**Root proteome of Arabidopsis thaliana seedlings after 24 h of 300 mM mannitol versus control medium**

Three-week-old Arabidopsis thaliana Col-0 plants in sterile culture were moved for 24 h to medium containing 300 mM mannitol or to control medium, and the roots were analysed by label-free proteomics. Mannitol is not readily taken up or metabolised by the plant and serves to lower the water potential of the medium, mimicking drought-like osmotic stress without ion toxicity.

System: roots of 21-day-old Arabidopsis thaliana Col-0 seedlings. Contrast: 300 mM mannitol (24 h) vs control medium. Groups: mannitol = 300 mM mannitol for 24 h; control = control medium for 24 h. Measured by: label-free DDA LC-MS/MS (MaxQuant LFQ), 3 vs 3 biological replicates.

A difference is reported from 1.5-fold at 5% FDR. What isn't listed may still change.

Of 2753 proteins compared, 2 were higher and 1 lower in “mannitol” than in “control”.

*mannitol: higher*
CYP81F4 (Cytochrome P450 81F4): 2.9-fold; PLP2 (Patatin-like protein 2): 1.9-fold.

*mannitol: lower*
At5g01210 (HXXXD-type acyl-transferase family protein): 1.8-fold.

Very few root proteins pass the test for change after a day of osmotic stress. The largest rise is in CYP81F4, a cytochrome P450 that modifies indole glucosinolates, together with the patatin-like phospholipase PLP2.